Title: PLEOSDRAFT_1096427 NAD(P)-bd_dom domain-containing protein in Pleurotus ostreatus

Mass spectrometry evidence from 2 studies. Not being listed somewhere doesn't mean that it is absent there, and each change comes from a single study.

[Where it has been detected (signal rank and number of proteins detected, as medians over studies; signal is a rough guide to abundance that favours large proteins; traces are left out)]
• cultured cells  #2100 of 3900 (1 study)

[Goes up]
• Pleurotus ostreatus mycelium grown in submerged culture | xylose only vs glucose only as carbon source | 1.8x (n=2)
• Pleurotus ostreatus mycelium grown in submerged culture | 30% glucose/70% xylose vs glucose only as carbon source | 2x (n=2)